# Proteome of wild-type Staphylococcus aureus NCTC 8325 (1 to 202 of 1622)

Whole-cell protein content of untreated wild-type Staphylococcus aureus strain NCTC 8325. The strain served as the parent for comparison with laboratory-evolved mutants resistant to the isocyanide antibiotic I16.

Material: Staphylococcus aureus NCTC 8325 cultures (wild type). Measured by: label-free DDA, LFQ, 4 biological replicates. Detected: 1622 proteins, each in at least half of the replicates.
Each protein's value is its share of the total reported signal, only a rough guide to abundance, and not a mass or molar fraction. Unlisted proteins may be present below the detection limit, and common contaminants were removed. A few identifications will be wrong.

rank	symbol	protein	amount (%)
1	tuf	Elongation factor Tu	3.4
2	pflB	Formate acetyltransferase	2.7
3	fusA	Elongation factor G	1.9
4	tsf	Elongation factor Ts	1.7
5	SAOUHSC_00795	Glyceraldehyde-3-phosphate dehydrogenase	1.6
6	adh	Alcohol dehydrogenase	1.4
7	rplE	Large ribosomal subunit protein uL5	1.3
8	SAOUHSC_01977	UPF0342 protein SAOUHSC_01977	1.2
9	rpsG	Small ribosomal subunit protein uS7	1.2
10	rplL	Large ribosomal subunit protein bL12	1.1
11	rpsE	Small ribosomal subunit protein uS5	1.1
12	eno	Enolase	1
13	rplB	Large ribosomal subunit protein uL2	1
14	rpsI	Small ribosomal subunit protein uS9	0.99
15	rplO	Large ribosomal subunit protein uL15	0.95
16	SAOUHSC_01287	Glutamine synthetase	0.93
17	SAOUHSC_01199	3-oxoacyl-[acyl-carrier-protein] reductase	0.91
18	rpsF	Small ribosomal subunit protein bS6	0.9
19	rplD	Large ribosomal subunit protein uL4	0.89
20	rpsT	Small ribosomal subunit protein bS20	0.88
21	SAOUHSC_01819	Putative universal stress protein SAOUHSC_01819	0.87
22	SAOUHSC_00113	Aldehyde-alcohol dehydrogenase	0.85
23	rpmC	Large ribosomal subunit protein uL29	0.84
24	rpsH	Small ribosomal subunit protein uS8	0.83
25	rpsC	Small ribosomal subunit protein uS3	0.72
26	clpP	ATP-dependent Clp protease proteolytic subunit	0.72
27	rplA	Large ribosomal subunit protein uL1	0.7
28	dnaK	Chaperone protein DnaK	0.7
29	SAOUHSC_02366	Fructose-bisphosphate aldolase	0.68
30	rplV	Large ribosomal subunit protein uL22	0.68
31	rpsS	Small ribosomal subunit protein uS19	0.63
32	rplM	Large ribosomal subunit protein uL13	0.62
33	ldh1	L-lactate dehydrogenase 1	0.61
34	rplF	Large ribosomal subunit protein uL6	0.61
35	rpsM	Small ribosomal subunit protein uS13	0.6
36	SAOUHSC_01043	Dihydrolipoyl dehydrogenase	0.59
37	rplT	Large ribosomal subunit protein bL20	0.59
38	rplP	Large ribosomal subunit protein uL16	0.59
39	SAOUHSC_01490	DNA-binding protein HU, putative	0.58
40	fda	Fructose-bisphosphate aldolase class 1	0.58
41	rplQ	Large ribosomal subunit protein bL17	0.58
42	rpsL	Small ribosomal subunit protein uS12	0.57
43	rplW	Large ribosomal subunit protein uL23	0.56
44	SAOUHSC_01041	Pyruvate dehydrogenase complex, E1 component, pyruvate dehydrogenase beta subunit, putative	0.55
45	rpsB	Small ribosomal subunit protein uS2	0.53
46	SAOUHSC_01042	Dihydrolipoamide acetyltransferase component of pyruvate dehydrogenase complex	0.52
47	rpsD	Small ribosomal subunit protein uS4	0.51
48	SAOUHSC_01337	Transketolase	0.51
49	ftsZ	Cell division protein FtsZ	0.51
50	mqo	Probable malate:quinone oxidoreductase	0.51
51	ldh2	L-lactate dehydrogenase 2	0.5
52	rpmA	Large ribosomal subunit protein bL27	0.5
53	rpoA	DNA-directed RNA polymerase subunit alpha	0.49
54	rplR	Large ribosomal subunit protein uL18	0.47
55	acpP	Acyl carrier protein	0.47
56	sucD	Succinate--CoA ligase	0.45
57	SAOUHSC_01029	Phosphoenolpyruvate-protein phosphotransferase	0.44
58	atpD	ATP synthase subunit beta	0.44
59	SAOUHSC_02425	UPF0457 protein SAOUHSC_02425	0.41
60	SAOUHSC_00906	Uncharacterized protein SAOUHSC_00906	0.41
61	SAOUHSC_00878	Type II NADH:quinone oxidoreductase	0.4
62	tig	Trigger factor	0.4
63	hpf	Ribosome hibernation promotion factor	0.39
64	rplU	Large ribosomal subunit protein bL21	0.39
65	atpA	ATP synthase subunit alpha	0.39
66	groEL	Chaperonin GroEL	0.39
67	rplJ	Large ribosomal subunit protein uL10	0.38
68	rplK	Large ribosomal subunit protein uL11	0.37
69	rpsK	Small ribosomal subunit protein uS11	0.37
70	rpsO	Small ribosomal subunit protein uS15	0.37
71	frr	Ribosome-recycling factor	0.35
72	rplS	Large ribosomal subunit protein bL19	0.35
73	fabI	Enoyl-[acyl-carrier-protein] reductase [NADPH] FabI	0.35
74	SAOUHSC_01040	Pyruvate dehydrogenase E1 component subunit alpha	0.33
75	rpsR	Small ribosomal subunit protein bS18	0.33
76	rpsQ	Small ribosomal subunit protein uS17	0.33
77	rplN	Large ribosomal subunit protein uL14	0.32
78	metK	S-adenosylmethionine synthase	0.32
79	ahpC	Alkyl hydroperoxide reductase C	0.3
80	rpmD	Large ribosomal subunit protein uL30	0.3
81	gpmA	2,3-bisphosphoglycerate-dependent phosphoglycerate mutase	0.29
82	SAOUHSC_01815	UPF0173 metal-dependent hydrolase SAOUHSC_01815	0.29
83	rocA	1-pyrroline-5-carboxylate dehydrogenase	0.29
84	glmM	Phosphoglucosamine mutase	0.29
85	pgi	Glucose-6-phosphate isomerase	0.29
86	ndk	Nucleoside diphosphate kinase	0.28
87	pyk	Pyruvate kinase	0.27
88	sucC	Succinate--CoA ligase [ADP-forming] subunit beta	0.27
89	rpoB	DNA-directed RNA polymerase subunit beta	0.26
90	deoD	Purine nucleoside phosphorylase DeoD-type	0.26
91	SAOUHSC_01850	Catabolite control protein A	0.25
92	SAOUHSC_00488	Cysteine synthase	0.25
93	tpiA	Triosephosphate isomerase	0.25
94	rpsP	Small ribosomal subunit protein bS16	0.24
95	ftnA	Bacterial non-heme ferritin	0.24
96	ssaA2	Staphylococcal secretory antigen ssaA2	0.23
97	rplY	50S ribosomal protein L25	0.23
98	SAOUHSC_01605	6-phosphogluconate dehydrogenase, decarboxylating	0.23
99	rpsU	Small ribosomal subunit protein bS21	0.22
100	rpmB	Large ribosomal subunit protein bL28	0.22
101	pgk	Phosphoglycerate kinase	0.22
102	greA	Transcription elongation factor GreA	0.22
103	SAOUHSC_00535	Uncharacterized epimerase/dehydratase SAOUHSC_00535	0.22
104	tdcB	L-threonine dehydratase catabolic TdcB	0.22
105	ackA	Acetate kinase	0.22
106	floA	Flotillin-like protein FloA	0.21
107	rpoC	DNA-directed RNA polymerase subunit beta'	0.21
108	gatA	Glutamyl-tRNA(Gln) amidotransferase subunit A	0.21
109	infA	Translation initiation factor IF-1	0.21
110	SAOUHSC_00921	3-oxoacyl-[acyl-carrier-protein] synthase 2	0.2
111	guaB	Inosine-5'-monophosphate dehydrogenase	0.2
112	SAOUHSC_02577	Putative 2-hydroxyacid dehydrogenase SAOUHSC_02577	0.2
113	SAOUHSC_00668	ABC transporter permease, putative	0.2
114	SAOUHSC_01193	Uncharacterized protein SAOUHSC_01193	0.19
115	upp	Uracil phosphoribosyltransferase	0.19
116	sodA	Superoxide dismutase [Mn] 1	0.19
117	rplC	Large ribosomal subunit protein uL3	0.19
118	sodM	Superoxide dismutase [Mn/Fe] 2	0.19
119	SAOUHSC_00847	ABC transporter, ATP-binding protein, putative	0.19
120	glmS	Glutamine--fructose-6-phosphate aminotransferase [isomerizing]	0.18
121	atpF	ATP synthase subunit b	0.18
122	pdxS	Pyridoxal 5'-phosphate synthase subunit PdxS	0.18
123	menB	1,4-dihydroxy-2-naphthoyl-CoA synthase	0.18
124	deoB	Phosphopentomutase	0.17
125	ppaC	Probable manganese-dependent inorganic pyrophosphatase	0.17
126	gatB	Aspartyl/glutamyl-tRNA(Asn/Gln) amidotransferase subunit B	0.17
127	glyQS	Glycine--tRNA ligase	0.17
128	rocD	Ornithine aminotransferase	0.17
129	infB	Translation initiation factor IF-2	0.16
130	rplX	Large ribosomal subunit protein uL24	0.16
131	asnS	Asparagine--tRNA ligase	0.16
132	SAOUHSC_00895	Glutamate dehydrogenase	0.16
133	serS	Serine--tRNA ligase	0.16
134	hchA	Protein/nucleic acid deglycase HchA	0.16
135	hutH	Histidine ammonia-lyase	0.15
136	SAOUHSC_01493	30S ribosomal protein S1, putative	0.15
137	cspA	Cold shock protein CspA	0.15
138	adk	Adenylate kinase	0.15
139	mgrA	HTH-type transcriptional regulator MgrA	0.15
140	SAOUHSC_02226	Conserved hypothetical phage protein	0.15
141	prs	Ribose-phosphate pyrophosphokinase	0.15
142	SAOUHSC_00787	Nucleotide-binding protein SAOUHSC_00787	0.15
143	glmU	Bifunctional protein GlmU	0.15
144	gcvPA	Probable glycine dehydrogenase (decarboxylating) subunit 1	0.15
145	infC	Translation initiation factor IF-3	0.15
146	deoC	Deoxyribose-phosphate aldolase	0.15
147	nusA	Transcription termination/antitermination protein NusA	0.15
148	codY	Global transcriptional regulator CodY	0.14
149	glpD	Aerobic glycerol-3-phosphate dehydrogenase	0.14
150	rpmI	Large ribosomal subunit protein bL35	0.14
151	SAOUHSC_00444	Nucleoid-associated protein SAOUHSC_00444	0.14
152	isaA	Probable transglycosylase IsaA	0.14
153	rpmE2	Large ribosomal subunit protein bL31B	0.14
154	gcvH	Glycine cleavage system H protein	0.14
155	pyrG	CTP synthase	0.14
156	rpmG1	Large ribosomal subunit protein bL33A	0.14
157	SAOUHSC_00785	Thioredoxin reductase	0.14
158	SAOUHSC_00574	Phosphate acetyltransferase	0.13
159	SAOUHSC_00951	Putative phosphoesterase SAOUHSC_00951	0.13
160	ald1	Alanine dehydrogenase 1	0.13
161	SAOUHSC_01979	HTH cro/C1-type domain-containing protein	0.13
162	prsA	Foldase protein PrsA	0.13
163	SAOUHSC_00742	Ribonucleoside-diphosphate reductase	0.13
164	SAOUHSC_01814	Usp domain-containing protein	0.12
165	luxS	S-ribosylhomocysteine lyase	0.12
166	sarR	HTH-type transcriptional regulator SarR	0.12
167	SAOUHSC_02150	Thioredoxin family protein	0.12
168	SAOUHSC_01855	UPF0478 protein SAOUHSC_01855	0.12
169	tarI	Ribitol-5-phosphate cytidylyltransferase 1	0.12
170	pfkA	ATP-dependent 6-phosphofructokinase	0.12
171	fhs	Formate--tetrahydrofolate ligase	0.12
172	SAOUHSC_01987	Glucosamine-6-phosphate isomerase	0.11
173	grpE	Protein GrpE	0.11
174	gpmI	2,3-bisphosphoglycerate-independent phosphoglycerate mutase	0.11
175	nagD	Acid sugar phosphatase	0.11
176	SAOUHSC_01810	NADP-dependent malic enzyme, putative	0.11
177	SAOUHSC_02149	Uncharacterized protein	0.11
178	SAOUHSC_00553	3-hexulose-6-phosphate synthase	0.11
179	SAOUHSC_01028	Phosphocarrier protein HPr	0.11
180	SAOUHSC_02860	HMG-CoA synthase, putative	0.1
181	thrS	Threonine--tRNA ligase	0.1
182	hutU	Urocanate hydratase	0.1
183	SAOUHSC_00634	ABC transporter, substrate-binding protein, putative	0.1
184	qoxA	Probable quinol oxidase subunit 2	0.1
185	fabH	Beta-ketoacyl-[acyl-carrier-protein] synthase III	0.1
186	SAOUHSC_02954	Putative hemin import ATP-binding protein HrtA	0.1
187	SAOUHSC_00562	Phosphomethylpyrimidine kinase	0.099
188	atpG	ATP synthase gamma chain	0.099
189	SAOUHSC_00656	DhaL domain-containing protein	0.099
190	SAOUHSC_00532	Putative pyridoxal phosphate-dependent acyltransferase	0.098
191	clpC	ATP-dependent Clp protease ATP-binding subunit ClpC	0.098
192	SAOUHSC_00891	Putative peptidyl-prolyl cis-trans isomerase	0.097
193	tarJ	Ribulose-5-phosphate reductase 1	0.096
194	SAOUHSC_01901	Transaldolase	0.096
195	SAOUHSC_00675	Probable transcriptional regulatory protein SAOUHSC_00675	0.095
196	guaA	GMP synthase [glutamine-hydrolyzing]	0.095
197	esxA	Type VII secretion system extracellular protein A	0.094
198	SAOUHSC_01747	Preprotein translocase, YajC subunit	0.094
199	SAOUHSC_00204	Nitric oxide dioxygenase	0.093
200	chdC	Coproheme decarboxylase	0.093
201	prfA	Peptide chain release factor 1	0.092
202	SAOUHSC_00002	Beta sliding clamp	0.092

Elongation factor Tu and formate acetyltransferase lead the list, followed by elongation factors G and Ts and many ribosomal proteins. They are joined by glycolytic and fermentative enzymes such as glyceraldehyde-3-phosphate dehydrogenase, alcohol dehydrogenase and enolase. Values are shares of the total protein signal, not absolute amounts.